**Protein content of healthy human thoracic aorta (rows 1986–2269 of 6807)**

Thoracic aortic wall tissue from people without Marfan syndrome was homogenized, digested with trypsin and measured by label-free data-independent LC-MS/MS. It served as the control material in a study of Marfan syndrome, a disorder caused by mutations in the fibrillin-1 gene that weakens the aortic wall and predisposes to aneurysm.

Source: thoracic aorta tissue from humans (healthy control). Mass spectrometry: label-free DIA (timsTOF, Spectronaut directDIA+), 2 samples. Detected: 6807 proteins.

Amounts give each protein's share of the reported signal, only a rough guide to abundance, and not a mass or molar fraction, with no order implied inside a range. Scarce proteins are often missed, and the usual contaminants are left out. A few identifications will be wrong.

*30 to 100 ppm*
Gene	Description
ABAT	4-aminobutyrate aminotransferase, mitochondrial
ABCE1	ATP-binding cassette sub-family E member 1
ABHD16A	Phosphatidylserine lipase ABHD16A
ACP2	Lysosomal acid phosphatase
AGA	N(4)-(beta-N-acetylglucosaminyl)-L-asparaginase
AHSA1	Activator of 90 kDa heat shock protein ATPase homolog 1
AKAP12	A-kinase anchor protein 12
ALYREF	THO complex subunit 4
AP3D1	AP-3 complex subunit delta-1
ARMCX1	Armadillo repeat-containing X-linked protein 1
ATP1A2	Sodium/potassium-transporting ATPase subunit alpha-2
ATP6V0A1	V-type proton ATPase 116 kDa subunit a 1
BSCL2	Seipin
C1QTNF5	Complement C1q tumor necrosis factor-related protein 5
CALM1/CALM2/CALM3	Calmodulin-1
CAST	Calpastatin
CD46	Membrane cofactor protein
CFP	Properdin
CLEC11A	C-type lectin domain family 11 member A
CRAT	Carnitine O-acetyltransferase
CSDE1	Cold shock domain-containing protein E1
CYP4X1	Cytochrome P450 4X1
DARS2	Aspartate--tRNA ligase, mitochondrial
DCTN5	Dynactin subunit 5
DNAJC13	DnaJ homolog subfamily C member 13
DPP3	Dipeptidyl peptidase 3
EIF3D	Eukaryotic translation initiation factor 3 subunit D
EML4	Echinoderm microtubule-associated protein-like 4
EOGT	EGF domain-specific O-linked N-acetylglucosamine transferase
ERLIN1	Erlin-1
EXOC1	Exocyst complex component 1
EXOC2	Exocyst complex component 2
F10	Coagulation factor X
FDPS	Farnesyl pyrophosphate synthase
FUBP1	Far upstream element-binding protein 1
FXR1	RNA-binding protein FXR1
GBP2	Guanylate-binding protein 2
GGCT	Gamma-glutamylcyclotransferase
GIT2	ARF GTPase-activating protein GIT2
GLYAT	Glycine N-acyltransferase
GORASP2	Golgi reassembly-stacking protein 2
GPAA1	Glycosylphosphatidylinositol anchor attachment 1
H6PD	GDH/6PGL endoplasmic bifunctional protein
HEBP1	Heme-binding protein 1
IAH1	Isoamyl acetate-hydrolyzing esterase 1 homolog
IGHV3-35	Probable non-functional immunoglobulin heavy variable 3-35
IGKV1-8	Immunoglobulin kappa variable 1-8
IGLV3-9	Immunoglobulin lambda variable 3-9
IL17D	Interleukin-17D
IPO7	Importin-7
JAM2	Junctional adhesion molecule B
KPNA6	Importin subunit alpha-7
LIMS3	LIM zinc finger domain containing 3
LRCH2	Leucine-rich repeat and calponin homology domain-containing protein 2
LRRC47	Leucine-rich repeat-containing protein 47
LYPLAL1	Lysophospholipase-like protein 1
MARS1	Methionine--tRNA ligase, cytoplasmic
MAST3	Microtubule-associated serine/threonine-protein kinase 3
MBLAC2	Acyl-coenzyme A thioesterase MBLAC2
MFSD10	Major facilitator superfamily domain-containing protein 10
MICAL2	[F-actin]-monooxygenase MICAL2
MMRN2	Multimerin-2
MPZL1	Myelin protein zero-like protein 1
NHLRC2	NHL repeat-containing protein 2
NPEPL1	Probable aminopeptidase NPEPL1
OCIAD1	OCIA domain-containing protein 1
OLFM4	Olfactomedin-4
OSBP	Oxysterol-binding protein 1
PAK1	Serine/threonine-protein kinase PAK 1
PALS2	Protein PALS2
PAWR	PRKC apoptosis WT1 regulator protein
PDCD10	Programmed cell death protein 10
PDGFA	Platelet-derived growth factor subunit A
PDIA5	Protein disulfide-isomerase A5
PDPR	Pyruvate dehydrogenase phosphatase regulatory subunit, mitochondrial
PEF1	Peflin
PHF5A	PHD finger-like domain-containing protein 5A
PIP4K2A	Phosphatidylinositol 5-phosphate 4-kinase type-2 alpha
PIP5K1A	Phosphatidylinositol 4-phosphate 5-kinase type-1 alpha
PIR	Pirin
POFUT1	GDP-fucose protein O-fucosyltransferase 1
PRG4	Proteoglycan 4
PRTN3	Myeloblastin
PSMC4	26S proteasome regulatory subunit 6B
PTPA	Serine/threonine-protein phosphatase 2A activator
PURB	Transcriptional regulator protein Pur-beta
RAB27A	Ras-related protein Rab-27A
RAB30	Ras-related protein Rab-30
RBM8A	RNA-binding protein 8A
RPL35	Large ribosomal subunit protein uL29
SAA2	Serum amyloid A-2 protein
SF1	Splicing factor 1
SLC12A4	Solute carrier family 12 member 4
SLC1A5	Neutral amino acid transporter B(0)
SLC27A1	Long-chain fatty acid transport protein 1
SNRPE	Small nuclear ribonucleoprotein E
SRC	Proto-oncogene tyrosine-protein kinase Src
SRPX2	Sushi repeat-containing protein SRPX2
SSRP1	FACT complex subunit SSRP1
SUPT16H	FACT complex subunit SPT16
THYN1	Thymocyte nuclear protein 1
TIA1	Cytotoxic granule associated RNA binding protein TIA1
TIMM44	Mitochondrial import inner membrane translocase subunit TIM44
TIMM50	Mitochondrial import inner membrane translocase subunit TIM50
TMEM11	Transmembrane protein 11, mitochondrial
TMEM167A	Protein kish-A
TMSB4X	Thymosin beta-4
TOM1L2	TOM1-like protein 2
TRA2A	Transformer-2 protein homolog alpha
TRA2B	Transformer-2 protein homolog beta
TRIM25	E3 ubiquitin/ISG15 ligase TRIM25
TRIM47	E3 ubiquitin-protein ligase TRIM47
TRIO	Triple functional domain protein
TSPAN18	Tetraspanin-18
USO1	General vesicular transport factor p115
VPS4A	Vacuolar protein sorting-associated protein 4A
VPS4B	Vacuolar protein sorting-associated protein 4B
YBX1	Y-box-binding protein 1
ZC3HAV1	Zinc finger CCCH-type antiviral protein 1
ZFYVE21	Zinc finger FYVE domain-containing protein 21

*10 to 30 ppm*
Symbol	Name
ABHD10	Palmitoyl-protein thioesterase ABHD10, mitochondrial
ABR	Active breakpoint cluster region-related protein
ACOT2	Acyl-coenzyme A thioesterase 2, mitochondrial
ACTN2	Alpha-actinin-2
ACTR1B	Beta-centractin
ADAMTSL1	ADAMTS-like protein 1
AGO2	Protein argonaute-2
AMPD2	AMP deaminase 2
ANO1	Anoctamin-1
ARF5	ADP-ribosylation factor 5
ARHGEF2	Rho guanine nucleotide exchange factor 2
ARPC5L	Actin-related protein 2/3 complex subunit 5-like protein
ATG9A	Autophagy-related protein 9A
ATP11B	Phospholipid-transporting ATPase IF
ATP5MJ	ATP synthase F(0) complex subunit j, mitochondrial
ATP5MK	ATP synthase F(0) complex subunit k, mitochondrial
ATP6V1C1	V-type proton ATPase subunit C 1
BTF3L4	Transcription factor BTF3 homolog 4
C1QBP	Complement component 1 Q subcomponent-binding protein, mitochondrial
CBX1	Chromobox protein homolog 1
CCDC124	Coiled-coil domain-containing protein 124
CCDC22	Coiled-coil domain-containing protein 22
CCN1	CCN family member 1
CDC42BPB	Serine/threonine-protein kinase MRCK beta
CHST14	Carbohydrate sulfotransferase 14
CLEC18A	C-type lectin domain family 18 member A
CNPY2	Protein canopy homolog 2
CNRIP1	CB1 cannabinoid receptor-interacting protein 1
COMMD2	COMM domain-containing protein 2
COPS2	COP9 signalosome complex subunit 2
DAZAP1	DAZ-associated protein 1
DENR	Density-regulated protein
DERL2	Derlin-2
DGKA	Diacylglycerol kinase alpha
DIAPH1	Protein diaphanous homolog 1
DKC1	H/ACA ribonucleoprotein complex subunit DKC1
DNAJB4	DnaJ homolog subfamily B member 4
DNAJC10	DnaJ homolog subfamily C member 10
DNAJC11	DnaJ homolog subfamily C member 11
DTNA	Dystrobrevin alpha
EDIL3	EGF-like repeat and discoidin I-like domain-containing protein 3
EHBP1L1	EH domain-binding protein 1-like protein 1
EIF2A	Eukaryotic translation initiation factor 2A
EIF3J	Eukaryotic translation initiation factor 3 subunit J
EIF3M	Eukaryotic translation initiation factor 3 subunit M
EIF5	Eukaryotic translation initiation factor 5
EMC2	ER membrane protein complex subunit 2
ENO3	Beta-enolase
EPB41L1	Band 4.1-like protein 1
FAM162A	Protein FAM162A
FCGR2A	Low affinity immunoglobulin gamma Fc region receptor II-a
FPR3	N-formyl peptide receptor 3
FUBP3	Far upstream element-binding protein 3
G3BP1	Ras GTPase-activating protein-binding protein 1
GALK1	Galactokinase
GCA	Grancalcin
GDE1	Glycerophosphodiester phosphodiesterase 1
GMPPA	Mannose-1-phosphate guanylyltransferase regulatory subunit alpha
GOLT1B	Vesicle transport protein GOT1B
GPX8	Probable glutathione peroxidase 8
HDGFL3	Hepatoma-derived growth factor-related protein 3
HDLBP	Vigilin
HRAS	GTPase HRas
IGFBP4	Insulin-like growth factor-binding protein 4
IGHV1-2	Immunoglobulin heavy variable 1-2
IGKV1-17	Immunoglobulin kappa variable 1-17
IGKV3D-15	Immunoglobulin kappa variable 3D-15
KPNA4	Importin subunit alpha-3
KYAT3	Kynurenine--oxoglutarate transaminase 3
L2HGDH	L-2-hydroxyglutarate dehydrogenase, mitochondrial
L3HYPDH	Trans-3-hydroxy-L-proline dehydratase
LAMTOR4	Ragulator complex protein LAMTOR4
LPAR1	Lysophosphatidic acid receptor 1
LRRC57	Leucine-rich repeat-containing protein 57
LSM6	U6 snRNA-associated Sm-like protein LSm6
MAP3K20	Mitogen-activated protein kinase kinase kinase 20
MASP1	Mannan-binding lectin serine protease 1
MASP2	Mannan-binding lectin serine protease 2
MAT2B	Methionine adenosyltransferase 2 subunit beta
MCCC1	Methylcrotonoyl-CoA carboxylase subunit alpha, mitochondrial
MCU	Calcium uniporter protein, mitochondrial
MLYCD	Malonyl-CoA decarboxylase, mitochondrial
MMP9	Matrix metalloproteinase-9
MMRN1	Multimerin-1
MOB4	MOB-like protein phocein
MPC1	Mitochondrial pyruvate carrier 1
MPI	Mannose-6-phosphate isomerase
MPZ	Myelin protein P0
MST1	Hepatocyte growth factor-like protein
MTHFD1L	Monofunctional C1-tetrahydrofolate synthase, mitochondrial
MYO6	Unconventional myosin-VI
NAE1	NEDD8-activating enzyme E1 regulatory subunit
NDUFA4	Cytochrome c oxidase subunit NDUFA4
NDUFA6	NADH dehydrogenase [ubiquinone] 1 alpha subcomplex subunit 6
NDUFS6	NADH dehydrogenase [ubiquinone] iron-sulfur protein 6, mitochondrial
NEK9	Serine/threonine-protein kinase Nek9
NFS1	Cysteine desulfurase
NHP2	H/ACA ribonucleoprotein complex subunit 2
NPC2	NPC intracellular cholesterol transporter 2
OSTF1	Osteoclast-stimulating factor 1
PABPC4	Polyadenylate-binding protein 4
PCK2	Phosphoenolpyruvate carboxykinase [GTP], mitochondrial
PDCD4	Programmed cell death protein 4
PDK1	[Pyruvate dehydrogenase (acetyl-transferring)] kinase isozyme 1, mitochondrial
PGM2L1	Glucose 1,6-bisphosphate synthase
PHAF1	Phagosome assembly factor 1
PIGS	GPI-anchor transamidase component PIGS
PLCH1	1-phosphatidylinositol 4,5-bisphosphate phosphodiesterase eta-1
PLTP	Phospholipid transfer protein
PMPCA	Mitochondrial-processing peptidase subunit alpha
PPP2R5D	Serine/threonine-protein phosphatase 2A 56 kDa regulatory subunit delta isoform
PPP6R2	Serine/threonine-protein phosphatase 6 regulatory subunit 2
PREP	Prolyl endopeptidase
PRKCD	Protein kinase C delta type
PSIP1	PC4 and SFRS1-interacting protein
PSMD8	26S proteasome non-ATPase regulatory subunit 8
PTPRD	Receptor-type tyrosine-protein phosphatase delta
RAB31	Ras-related protein Rab-31
RAB33B	Ras-related protein Rab-33B
RABL3	Rab-like protein 3
RALGAPA2	Ral GTPase-activating protein subunit alpha-2
RBM14	RNA-binding protein 14
RELA	Transcription factor p65
RNF7	RING-box protein 2
ROCK1	Rho-associated protein kinase 1
RP2	Protein XRP2
S100A13	Protein S100-A13
SCARA5	Scavenger receptor class A member 5
SCRN2	Secernin-2
SDC2	Syndecan-2
SEC11C	Signal peptidase complex catalytic subunit SEC11C
SEC24D	Protein transport protein Sec24D
SEC63	Translocation protein SEC63 homolog
SELENOP	Selenoprotein P
SERINC1	Serine incorporator 1
SLC43A3	Equilibrative nucleobase transporter 1
SMU1	WD40 repeat-containing protein SMU1
STRAP	Serine-threonine kinase receptor-associated protein
SYNGR1	Synaptogyrin-1
SYVN1	E3 ubiquitin-protein ligase synoviolin
TBCC	Tubulin-specific chaperone C
TIMP2	Metalloproteinase inhibitor 2
TM9SF2	Transmembrane 9 superfamily member 2
TMEM126A	Transmembrane protein 126A
TMEM179B	Transmembrane protein 179B
TMEM205	Transmembrane protein 205
TMEM256	Transmembrane protein 256
TMX2	Thioredoxin-related transmembrane protein 2
TNFSF12	Tumor necrosis factor ligand superfamily member 12
U2AF1	Splicing factor U2AF 35 kDa subunit
UACA	Uveal autoantigen with coiled-coil domains and ankyrin repeats
UBA2	SUMO-activating enzyme subunit 2
UBE2D3	Ubiquitin-conjugating enzyme E2 D3
UBE2Z	Ubiquitin-conjugating enzyme E2 Z
VMA21	Vacuolar ATPase assembly integral membrane protein VMA21
VPS16	Vacuolar protein sorting-associated protein 16 homolog
VTI1B	Vesicle transport through interaction with t-SNAREs homolog 1B
VWA5A	von Willebrand factor A domain-containing protein 5A
WASF2	Actin-binding protein WASF2
WASHC5	WASH complex subunit 5
WDR77	Methylosome protein WDR77
WNT2B	Protein Wnt-2b
XPO1	Exportin-1
ZNF185	Zinc finger protein 185